== Amino acid changes after Tug1 knockdown in differentiated mouse podocytes ==

A stable CRISPR clone of a mouse podocyte line with reduced Tug1 was compared with cells carrying an empty pLKO control vector. Tug1 is a long noncoding RNA that supports the mitochondrial regulator PGC-1α. After differentiation, amino acids and related metabolites were measured by positive-mode HILIC LC-MS.

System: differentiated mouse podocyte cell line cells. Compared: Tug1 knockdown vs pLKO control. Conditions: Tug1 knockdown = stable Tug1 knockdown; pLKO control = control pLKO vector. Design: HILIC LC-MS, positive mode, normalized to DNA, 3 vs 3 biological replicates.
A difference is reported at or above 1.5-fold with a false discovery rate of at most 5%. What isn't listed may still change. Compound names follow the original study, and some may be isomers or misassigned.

Of 29 compounds compared, 2 were higher and 2 lower in “Tug1 knockdown” than in “pLKO control”.

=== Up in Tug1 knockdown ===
Citrulline  9.2-fold, 3/3 agree
Ornithine  4.5-fold, 3/3 agree

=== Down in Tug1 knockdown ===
Proline  1.7-fold, 3/3 agree
Glycine  1.6-fold, 3/3 agree

Citrulline and ornithine, intermediates linking arginine metabolism and the urea cycle, rise in the knockdown, while proline and glycine fall. The knockdown is a single clone.